# Docking protein 2 (DOK2), Homo sapiens

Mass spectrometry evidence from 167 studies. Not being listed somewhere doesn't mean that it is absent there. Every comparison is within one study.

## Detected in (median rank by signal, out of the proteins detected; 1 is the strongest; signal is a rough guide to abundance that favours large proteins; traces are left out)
  regulatory T cells [#450 of 3100 (1 study)]
  platelets [#510 of 3100 (7 studies, 410 to 740)]
  CD4+CCR6+ T cells [#720 of 5000 (1 study)]
  blood platelets [#570 of 2600 (4 studies, 490 to 2100)]
  intermediate monocytes [#720 of 4100 (1 study)]
  memory T cells [#920 of 5500 (1 study)]
  conventional CD4+ T cells [#680 of 3000 (1 study)]
  CD4+ T cells [#1100 of 7700 (3 studies, 820 to 4300)]
  CD3+ T cells [#800 of 3100 (1 study)]
  CD8+ T cell clones [#770 of 2800 (1 study)]
  peripheral blood mononuclear cells [#1300 of 5900 (5 studies, 810 to 2800)]
  naive T cells [#1200 of 5400 (1 study)]
  monocyte-derived dendritic cells [#810 of 2100 (1 study)]
  monocytes [#970 of 2900 (4 studies, 690 to 1200)]
  T cells [#1100 of 3900 (6 studies, 530 to 1700)]
  monocytes (Homo sapiens with Zika virus) [#990 of 2800 (1 study)]
  CD8+ T cells [#940 of 2400 (4 studies, 600 to 1200)]
  monocyte-derived mature dendritic cells [#1200 of 3900 (1 study)]
  OPM-2 cells [#1800 of 8100 (1 study)]
  monocyte-derived mature dendritic cells (Homo sapiens with Human alphaherpesvirus 2) [#1300 of 3900 (1 study)]
  monocyte-derived mature dendritic cells (Homo sapiens with Human alphaherpesvirus 1) [#1300 of 3900 (1 study)]
  macrophages [#1300 of 3600 (2 studies, 1200 to 1400)]
  iPSC-derived macrophages [#1500 of 5300 (3 studies, 1200 to 2500)]
  CD8+ CAR-T cells [#1700 of 6400 (1 study)]
  CD4+ CAR-T cells [#1500 of 5100 (1 study)]
  activated CD4+ T cells [#1300 of 3400 (1 study)]
  monocyte-derived macrophages [#1500 of 5000 (8 studies, middle half 1400 to 2000)]
  mature monocyte-derived dendritic cells [#1300 of 3800 (1 study)]
  mature monocyte-derived dendritic cells (Homo sapiens with human herpesvirus 1) [#1300 of 3800 (1 study)]
  MEG-01 cells [#1900 of 7300 (2 studies, 1700 to 2100)]
  THP-1 macrophages [#1600 of 4900 (7 studies, 1300 to 3100)]
  iPSC-derived microglia [#1600 of 4800 (4 studies, 1400 to 2000)]
  MV4-11 cells [#2000 of 6700 (5 studies, 1600 to 2300)]
  mature monocyte-derived dendritic cells (Homo sapiens with human herpesvirus 2) [#1500 of 3800 (1 study)]
  induced regulatory T cells [#1400 of 3500 (1 study)]
  MOLM-13 cells [#2100 of 7600 (2 studies, 2000 to 2300)]
  bronchoalveolar lavage fluid [#1400 of 3200 (2 studies, 1300 to 1500)]
  spleen [#1400 of 3200 (1 study)]
  THP-1 macrophages (Homo sapiens with Vaccinia virus) [#2200 of 7200 (1 study)]
  head and neck squamous cell carcinoma tumor [#2500 of 9200 (1 study)]
  umbilical cord blood [#1300 of 2200 (1 study)]
  pleura [#2200 of 5500 (1 study)]
  liver [#2500 of 7000 (3 studies, 2100 to 4400)]
  SKM-1 cells [#2300 of 6000 (1 study)]
  OCI-AML3 cells [#2000 of 4500 (2 studies, 1500 to 2500)]
  OCI-AML2 cells [#2100 of 4400 (2 studies, 1400 to 2800)]
  colon [#2200 of 4800 (1 study)]
  LOUCY cells [#2000 of 3600 (1 study)]
  thymus [#1900 of 3100 (1 study)]
  pancreatic stroma [#2500 of 5300 (1 study)]
  circulating osteoprogenitor cells [#1800 of 2900 (1 study)]
  peripheral blood leukemia cells [#2600 of 5600 (3 studies, 2500 to 3000)]
  synovial membrane [#2900 of 7000 (1 study)]
  U1 cells (Homo sapiens with Human immunodeficiency virus 1) [#2800 of 6400 (1 study)]
  THP-1 cells [#2500 of 5100 (13 studies, middle half 1400 to 2900)]
  lung [#3400 of 8800 (3 studies, 3100 to 4700)]
  AML blasts [#2800 of 5800 (2 studies, 2300 to 3300)]
  exocrine pancreas parenchyma [#2900 of 5900 (1 study)]
  MOLT-16 cells [#2200 of 3400 (1 study)]
  HEL cells [#2800 of 5500 (1 study)]
  occipital artery [#2500 of 4200 (1 study)]
  MUTZ-3 cells [#2500 of 4200 (1 study)]
  microglia [#3300 of 7200 (1 study)]
  THP-1 cells (Homo sapiens with Semliki Forest virus) [#2700 of 4900 (1 study)]
  melanoma [#3000 of 6100 (2 studies, 2900 to 3200)]
  PL-21 cells [#3000 of 5700 (1 study)]
  chronic lymphocytic leukemia cells [#2600 of 4000 (2 studies, 2400 to 2700)]
  U937 cells [#3000 of 5400 (6 studies, 1300 to 3600)]
  leukemic stem/progenitor cells [#3600 of 7800 (1 study)]
  aortic valve [#2600 of 3800 (1 study)]
  vertebra [#3200 of 5700 (1 study)]
  MM.1S cells [#3500 of 6800 (5 studies, 2300 to 4000)]
  peripheral blood AML blasts [#3200 of 5500 (1 study)]
  pelvis [#3200 of 5400 (1 study)]
  AML cells [#3400 of 6000 (3 studies, 2200 to 3800)]
  Jurkat cells [#3800 of 7500 (6 studies, 3000 to 4500)]
  Kasumi-1 cells [#2900 of 4200 (1 study)]
  CD34+ hematopoietic stem/progenitor cells [#3800 of 7000 (1 study)]
  EOL-1 cells [#3500 of 5900 (1 study)]
  lung tumor [#3800 of 6600 (3 studies, 3200 to 4800)]
  lymphoma cell lines [#4500 of 9100 (1 study)]
  tonsil [#3300 of 5000 (1 study)]
  skin [#3400 of 5000 (2 studies, 3300 to 3400)]
  skull [#3400 of 5100 (1 study)]
  OCI-AML5 cells [#3800 of 5900 (1 study)]
  colon goblet cells [#4100 of 6800 (1 study)]
  pancreatic tumor [#4500 of 8200 (2 studies, 3500 to 5600)]
  SIG-M5 cells [#3800 of 5800 (1 study)]
  metastatic pancreatic ductal adenocarcinoma tumor [#4200 of 7000 (1 study)]
  HEL92.1.7 cells [#3900 of 5800 (1 study)]
  liver metastasis [#4300 of 7000 (1 study)]
  HL-60 cells [#4100 of 5900 (1 study)]
  breast tumor [#4400 of 6700 (1 study)]
  LP-1 cells [#5100 of 8100 (1 study)]
  colorectal tumor [#5600 of 10000 (1 study)]
  mobilized peripheral blood CD34+ cells [#5100 of 8300 (1 study)]
  ovarian tumor [#5500 of 8900 (1 study)]

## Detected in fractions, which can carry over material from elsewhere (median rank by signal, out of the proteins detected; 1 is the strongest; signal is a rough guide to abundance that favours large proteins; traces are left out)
  primary NK cells, extracellular vesicles [#410 of 1700 (1 study)]

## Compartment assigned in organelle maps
  cytosol [THP-1 cells]

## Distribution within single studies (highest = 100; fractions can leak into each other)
  haematopoietic and lymphoid cancer cell lines 100, soft tissue cancer cell lines 7, endometrium cancer cell lines 7, central nervous system cancer cell lines 7, down to bone cancer cell lines 6
  Kupffer cells 100
  MOLM-13 cells 100, SKM-1 cells 77, MV4-11 cells 74, OCI-AML3 cells 65, down to KG-1 cells 5
  TALL-104 cells 100, COG-LL-317 cells 65, MOLT-17 cells 56, CCRF-HSB-2 cells 55, down to NALM-6 cells 4

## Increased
  primary B cells isolated from human peripheral blood and cultured; EBV infection (4 days) vs uninfected: 1.3-fold (n=3)
  primary B cells isolated from human peripheral blood and cultured; EBV infection (7 days) vs uninfected: 1.7-fold (n=3)
  primary B cells isolated from human peripheral blood and cultured; EBV infection (14 days) vs uninfected: 1.7-fold (n=3)
  FACS-sorted erythroid cells from in vitro differentiation of human CD34+ hematopoietic stem and progenitor cells; orthochromatic stage vs polychromatophilic stage: 2.8-fold (n=4)
  CD34-positive hematopoietic stem cells from mobilized peripheral blood of healthy donors, expanded in vitro; 14 days on 2D polystyrene vs day 0: 4.2-fold (n=4)
  CD34-positive hematopoietic stem cells from mobilized peripheral blood of healthy donors, expanded in vitro; 14 days on 3D PDMS scaffolds vs day 0: 4.3-fold (n=4)
  human HL-60 clone 15 cells; sodium butyrate plus IL-5 (5 days) vs undifferentiated: 2.9-fold (n=4)
  infrarenal abdominal aorta tissue from human adults; aneurysm tissue without thrombus vs control aorta: 3.1-fold (n=5)
  human K562 cells stably transduced with a lentiviral vector; LIN28A overexpression vs empty vector: 1.6-fold (n=3)
  formalin-fixed paraffin-embedded liver tissue from patients with hepatocellular carcinoma; lymphocyte-rich hepatocellular carcinoma vs adjacent normal tissue: 2.7-fold (n=13)
  human MOLM-14 acute myeloid leukemia cells; 100 nM crenolanib vs DMSO control: 1.3-fold (n=3)
  human MOLM-14 acute myeloid leukemia cells; crenolanib plus HPI-1 combination vs DMSO control: 1.3-fold (n=3)
  human SEM B-cell acute lymphoblastic leukemia cells carrying an auxin-inducible degron on CTCF; CTCF degradation by IAA (24 h) vs untreated: 2.2-fold (n=3)
  human SEM B-cell acute lymphoblastic leukemia cells carrying an auxin-inducible degron on CTCF; CTCF degradation by IAA (48 h) vs untreated: 3.3-fold (n=3)
  human THP-1 monocytic cells; 40 nM bis-HTE-dd-cGAMP for 18 h vs untreated: 1.6-fold (n=4)
  PMA-differentiated human THP-1 macrophages; M2-like polarization (IL-4 + IL-13) vs M0 macrophages: 1.6-fold (n=3)
  tissue-engineered human veins; reconditioning with whole blood vs decellularized: 1.8-fold (n=15)

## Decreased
  monocyte-derived myeloid cells from healthy human blood donors vs monocytes from healthy human blood donors; M1 macrophages vs monocytes: 3.5-fold (n=3)
  monocyte-derived myeloid cells from healthy human blood donors; CAF-induced MDSC vs immature dendritic cells: 7.5-fold (n=3)
  in vitro stimulated primary human T cells; chronic vs acute stimulation at day 6: 2.1-fold (n=3)
  in vitro stimulated primary human T cells; chronic vs acute stimulation at day 8: 3.1-fold (n=3)

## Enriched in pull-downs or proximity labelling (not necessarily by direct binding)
  streptavidin pull-downs of biotin-labelled proteins from MALT1-knockout Jurkat cells reconstituted with UltraID constructs; UltraID-MALT1 wild type vs UltraID-P2A-MALT1 control: quantified only in UltraID-MALT1 wt (n=3)

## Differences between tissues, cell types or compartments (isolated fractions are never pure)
  archival FFPE triple-negative breast cancer tissue, laser-microdissected cellular neighborhoods; immune-enriched vs tumor-enriched cellular neighborhood: 7.6-fold higher (n=4)
  Homo sapiens CD4+ T cells; nucleus vs cytosol, resting cells: 3-fold lower (n=3)
  Homo sapiens CD4+ T cells; membrane/organelle fraction vs cytosol, resting cells: 2.7-fold lower (n=3)
  Homo sapiens; CD8+ T cells vs B cells: quantified only in CD8 T cells (n=4)
  extracellular vesicles from conditioned medium of human Jurkat cells; 100,000 g pellet vs 10,000 g pellet: 2.1-fold higher (n=3)
  Homo sapiens; monocytes vs CD8+ T cells: 1.6-fold lower (n=4)
  Homo sapiens; regulatory T cells vs conventional CD4+ T cells: 1.7-fold higher (n=3)

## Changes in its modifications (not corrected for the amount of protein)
  S269 phosphorylation (O60496): primary human monocyte-derived macrophages differentiated in vitro from blood CD14+ monocytes; M2a (M-CSF, then IL-4 and IL-13) vs M1 (GM-CSF, then LPS and IFN-γ): 10-fold higher (n=4)
  Y299 phosphotyrosine (O60496): washed blood platelets from healthy adult volunteers; CRP-XL (10 µg/ml, 5 min) vs resting: 1.8-fold higher (n=5)
  Y402 phosphotyrosine (O60496): washed blood platelets from healthy adult volunteers; CRP-XL (10 µg/ml, 5 min) vs resting: 1.7-fold higher (n=5)